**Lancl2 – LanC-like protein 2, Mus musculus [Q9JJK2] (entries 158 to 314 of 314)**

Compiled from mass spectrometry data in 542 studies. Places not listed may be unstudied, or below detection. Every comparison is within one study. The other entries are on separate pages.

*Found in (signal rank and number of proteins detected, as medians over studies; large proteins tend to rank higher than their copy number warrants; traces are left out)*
* muscle stem cells — #2800 of 5900 (2 studies, 2400 to 3300)
* immortalized bone marrow-derived macrophages — #2600 of 5100 (3 studies, 2400 to 3000)
* activated B cells — #3300 of 7800 (2 studies, 3000 to 3600)
* gonadal white adipocytes — #3300 of 7600 (1 study)
* hematopoietic progenitor cells — #3000 of 6600 (1 study)
* lung fibroblasts — #3200 of 7100 (1 study)
* leukemia stem cells — #2900 of 6100 (2 studies, 2400 to 3500)
* Hepa 1-6 cells — #2900 of 6100 (2 studies, 2900 to 3000)
* B16-F10 cells — #3200 of 7400 (1 study)
* T-cell blasts — #2400 of 4100 (1 study)
* tibialis anterior muscle — #2100 of 3000 (1 study)
* AML12 cells — #2400 of 4100 (3 studies, 2100 to 2800)
* right ventricle — #2700 of 4900 (3 studies, 2100 to 2700)
* C2C12 cells — #3000 of 6100 (2 studies, 2900 to 3000)
* proximal colon — #3000 of 5900 (1 study)
* distal colon — #3000 of 6000 (1 study)
* left atrium — #2800 of 5300 (2 studies, 2700 to 2900)
* intestinal epithelial cells — #3300 of 7300 (1 study)
* kidney glomerulus — #3600 of 8800 (1 study)
* calvaria — #2600 of 4600 (1 study)
* blastocyst — #2700 of 5100 (2 studies, 2100 to 3400)
* liver — #2900 of 5700 (50 studies, middle half 2400 to 3300)
* pelvis — #3000 of 6100 (1 study)
* RAW264.7 cells — #2800 of 5300 (3 studies, 2400 to 3100)
* gastruloids — #2800 of 5000 (1 study)
* LLC cells — #2900 of 5500 (1 study)
* ileum — #3100 of 6100 (1 study)
* paw skin — #3300 of 6900 (2 studies, 3200 to 3500)
* splenic red pulp macrophages — #3200 of 6400 (1 study)
* cecum — #2600 of 4200 (1 study)
* NCU10K cells — #2400 of 3600 (1 study)
* right atrium — #3000 of 5500 (2 studies, 2900 to 3200)
* subcutaneous white adipose tissue — #3200 of 6100 (3 studies, 2700 to 3400)
* spinal cord macrophages — #3800 of 8400 (1 study)
* fetal liver HSPCs — #2500 of 3800 (1 study)
* calvarial osteoblasts — #2900 of 4800 (1 study)
* cytotoxic T cells — #3300 of 6600 (5 studies, 3100 to 3800)
* T cells — #3400 of 6800 (2 studies, 2500 to 4300)
* jejunum — #3600 of 7600 (2 studies, 3400 to 3900)
* spermatocytes — #3500 of 7000 (1 study)
* heart left ventricle — #3000 of 5100 (1 study)
* CD4+ T cells — #3400 of 6600 (6 studies, 2700 to 4300)
* Neuro-2a cells — #3600 of 7200 (2 studies, 3300 to 3900)
* embryonic stem cells — #3100 of 5500 (14 studies, middle half 2800 to 3700)
* GT1-7 cells — #2600 of 3700 (1 study)
* cortical astrocytes — #3400 of 6500 (1 study)
* IMG microglial cells — #3800 of 7700 (2 studies, 3200 to 4300)
* fibroblasts — #3400 of 6400 (2 studies, 2900 to 4000)
* LM3 cells — #3300 of 5800 (1 study)
* pluripotent stem cells — #3600 of 7000 (1 study)
* bone marrow monocytes — #2800 of 4100 (1 study)
* mIMCD3 cells — #3200 of 5500 (1 study)
* immortalized macrophages — #3100 of 4900 (1 study)
* bone marrow inflammatory monocytes — #3700 of 6700 (1 study)
* MH22a cells — #3600 of 6300 (1 study)
* cultured microglia — #3800 of 7000 (1 study)
* Hoxb8-derived macrophages — #3000 of 4300 (1 study)
* pancreatic cancer organoids — #3300 of 5100 (1 study)
* spinal cord neural stem cells — #3400 of 5400 (1 study)
* lymph node T cells — #3900 of 7000 (1 study)
* tenocytes — #3700 of 6200 (1 study)
* bEnd.3 cells — #3400 of 5300 (2 studies, 3300 to 3600)
* lung adenocarcinoma cells — #3500 of 5500 (1 study)
* BMA3.1A7 cells — #3600 of 5500 (1 study)
* activated CD4+ T cells — #3400 of 4800 (1 study)
* hepatocytes — #4300 of 7700 (2 studies, 4100 to 4500)
* mast cells — #4000 of 6600 (1 study)
* MEF cells — #3500 of 5100 (1 study)
* γδT17 cells — #3900 of 6100 (1 study)
* microglia — #4700 of 8300 (2 studies, 4600 to 4700)
* CD8+ T cells — #4400 of 7100 (7 studies, 3200 to 4600)
* kidney tubules — #4300 of 6600 (1 study)
* J774A.1 cells — #4200 of 5900 (1 study)
* hepatoma cells — #5100 of 8600 (1 study)

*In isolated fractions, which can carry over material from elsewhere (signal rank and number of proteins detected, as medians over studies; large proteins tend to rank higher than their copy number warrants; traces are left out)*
* striatum, synaptosomes — #450 of 7800 (1 study)
* cerebral cortex, synaptosomes — #460 of 6400 (2 studies, 440 to 480)
* cortical neuron neurites, neurites — #390 of 4500 (1 study)
* brain, synaptoneurosomes — #410 of 4300 (1 study)
* blood plasma, extracellular vesicles — #250 of 1500 (1 study)
* hippocampus, cytosol — #610 of 7800 (1 study)
* cerebral cortex, cytosol — #630 of 8200 (1 study)
* cerebral cortex, synaptoneurosomes — #530 of 5500 (2 studies, 440 to 630)
* brain, synaptic vesicles — #440 of 3100 (1 study)
* brain, membranes — #530 of 3900 (3 studies, 370 to 570)
* hippocampus, FACS-sorted mossy fiber synaptosomes — #420 of 2400 (1 study)
* hippocampus, synaptosomes — #540 of 3900 (6 studies, 320 to 840)
* synaptosomes — #520 of 3000 (1 study)
* striatum synaptosomes, synaptosomes — #490 of 2500 (1 study)
* cortical neuron soma, soma — #740 of 5800 (1 study)
* forebrain, integral membranes — #430 of 1900 (1 study)
* brain, extracellular vesicles — #500 of 2100 (3 studies, 230 to 610)
* hippocampus, P2 membrane fraction — #580 of 2900 (1 study)
* brain endothelial cells, extracellular vesicles — #810 of 4900 (1 study)
* frontal cortex, synaptosomes — #680 of 3000 (1 study)
* spinal cord, insoluble fraction — #800 of 3800 (1 study)
* striatum, synaptic membranes — #680 of 2400 (1 study)
* brain, mitochondria — #760 of 2700 (2 studies, 610 to 920)
* brain and spinal cord, myelin — #980 of 4400 (1 study)
* embryonic stem cells, chromatin — #1400 of 7900 (1 study)
* inferior colliculus, synaptosome-enriched P2 fraction — #1400 of 4700 (1 study)
* liver, cytoplasm — #1800 of 6600 (1 study)
* bone marrow, cytoplasm — #1900 of 7300 (1 study)
* brain microvessels, microvascular fragments — #2200 of 9100 (1 study)

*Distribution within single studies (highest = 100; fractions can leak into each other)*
* right atrium 100, right ventricle 98, left atrium 87, left ventricle 44
* brain 100, liver 36, kidney 34
* thymus 100, spleen 64
* BV-2 cells 100, cultured microglia 51, microglia 23
* brain 100, kidney 27, liver 26
* brain 100, skeletal muscle 35, heart 32, bone marrow 28, down to liver 11
* dorsal spinal cord 100, sciatic nerve 51, dorsal root ganglion 33, paw skin 21
* fractions of neural stem cells: cytosol 100, whole 56, nucleus 16

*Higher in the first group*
* MYCi361 vs untreated, both activated [primary B cells from mouse lymph nodes]: 1.7-fold (n=3)
* sorafenib vs DMSO [C2C12 mouse myotubes]: 2.1-fold (n=3)
* Lonp1 siRNA knockdown vs non-targeting siRNA, both in Clpp knockout cells [immortalized mouse embryonic fibroblasts]: quantified only in CLPP KO + LONP1 KD (n=3)
* 72 h of epiblast-like cell induction vs untreated [mouse embryonic stem cells (E14TG2a) differentiated towards epiblast-like cells]: 1.6-fold (n=4)
* epiblast-like stem cells (72 h) vs 2iL ground state [mouse E14Tg2a embryonic stem cells]: 1.6-fold (n=3)
* epiblast-like cells (48 h differentiation) vs naive embryonic stem cells, both wild type [epiblast-like cells differentiated for 48 h from mouse J1 embryonic stem cells vs naive mouse J1 embryonic stem cells cultured in 2i/LIF]: 2.6-fold (n=3)
* 72 h vs 0 h [mouse embryonic stem cell-derived gastruloids]: 1.6-fold (n=3)
* 96 h vs 0 h [mouse embryonic stem cell-derived gastruloids]: 1.8-fold (n=3)
* 120 h vs 0 h [mouse embryonic stem cell-derived gastruloids]: 1.9-fold (n=3)
* LPS (6 h) vs untreated, in MARCKS knockout cells [immortalized mouse macrophages with CRISPR MARCKS knockout]: 2.3-fold (n=3)
* LPS (24 h) vs untreated, in MARCKS knockout cells [immortalized mouse macrophages with CRISPR MARCKS knockout]: 2.3-fold (n=3)
* hepatocyte Atg7 knockout with p62 S351A vs control [cytoplasmic fraction of livers from 3-month-old C57BL/6 mice]: 1.9-fold
* Ndufs4 knockout vs non-targeting control [allograft tumors of mouse melanoma cells grown in C57BL/6 mice]: 1.3-fold (n=4)
* tirapazamine-resistant subline (kept in 5 µM tirapazamine) vs parental line [mouse MH22a hepatoma cells]: 1.4-fold (n=3)
* APP NL-G-F knock-in vs wild type, 12 months old [CD11b-positive microglia isolated from cerebrum of mice]: 2.3-fold (n=3)
* Cln3Δex7/8 homozygous vs control, at 12 months of age [acutely isolated (CD11b MACS) microglia from mice]: 2-fold (n=4)
* old vs young [back skin of mice]: 1.4-fold (n=4)
* zygotene vs leptotene spermatocytes [sorted male germ cells from mouse testis]: 1.7-fold (n=3)
* early pachytene vs zygotene spermatocytes [sorted male germ cells from mouse testis]: 1.5-fold (n=3)

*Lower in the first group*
* activated vs naive [primary B cells from mouse lymph nodes]: 1.6-fold (n=3)
* anti-CD40 (40 h) vs naive [B cells purified from lymph nodes of adult C57BL/6 mice]: 1.5-fold (n=3)
* blastocyst vs full-grown oocyte [blastocysts from C57BL/6J female x PWK/PhJ male mice, cultured in vitro from 8-cell embryos vs full-grown oocytes of C57BL/6J female mice]: 2.5-fold (n=2)
* CD3/CD28 activation for 48 h vs non-stimulated, empty vector [primary CD4+ T cells from mice transduced with an empty vector]: 1.7-fold (n=4)
* wild-type C. rodentium-attached cells (6 dpi) vs uninfected [EpCAM+ colonic epithelial cells sorted from distal colon of C57BL/6 mice]: 2-fold (n=3)
* CRM12 C. rodentium-attached cells (6 dpi) vs uninfected [EpCAM+ colonic epithelial cells sorted from distal colon of C57BL/6 mice]: 2-fold (n=3)
* COX10 knockout vs wild type [gastrocnemius muscle of adult male mice]: 1.6-fold (n=3)
* Suox knockout vs wild type [liver of mice]: 2-fold (n=5)
* valinomycin with oleic acid vs valinomycin alone [mouse NIH-3T3 fibroblasts]: quantified only in Valinomycin (n=3)
* glutamatergic neuron-specific Fbxo7 knockout vs wild type [synaptic membrane fraction from striatum of mice]: 1.6-fold (n=3)
* smooth muscle-specific LRP1 knockout vs wild type [superior mesenteric artery of 14-week-old mice]: 1.6-fold (n=4)
* human aromatase overexpression (AROM+) vs wild type [testis of 11-month-old male mice]: 1.9-fold (n=3)
* Mov10l1 conditional knockout vs littermate control [testes of adult mice]: 1.5-fold (n=5)
* NHWD870 (4 mg/kg, 3 weeks) vs untreated [testis of six-week-old male C57 mice]: 1.4-fold (n=3)

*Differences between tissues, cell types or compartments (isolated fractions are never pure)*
* brain capillary fraction vs whole brain lysate [Mus musculus]: 4.5-fold lower (n=4)
* isolated brain endothelial cells vs full brain tissue [Mus musculus]: 5.8-fold lower (n=4)
* dorsal spinal cord vs dorsal root ganglia [Mus musculus]: 3-fold higher (n=6)
* BFP-positive vs reporter-negative cells [FACS-sorted cells from mouse embryonic stem cell-derived gastruloids]: 1.6-fold lower (n=3)
* hippocampus vs cerebral cortex [Mus musculus]: 1.5-fold lower (n=16)
* kidney vs brain [Mus musculus]: 3-fold lower (n=2)
* kidney vs brain [Mus musculus]: 3.8-fold lower (n=2)
* left atrium vs left ventricle [heart tissue of mice]: 1.9-fold higher (n=3)
* liver vs brain [Mus musculus]: 2.8-fold lower (n=2)
* liver vs brain [Mus musculus]: 3.9-fold lower (n=2)
* lung vs liver, ZT7 [Mus musculus nuclear extract]: 2-fold higher (n=3)
* nucleus vs whole cell input [mouse neural stem cells]: 3.4-fold lower (n=4)
* nucleus vs cytosol [mouse neural stem cells]: 6.1-fold lower (n=4)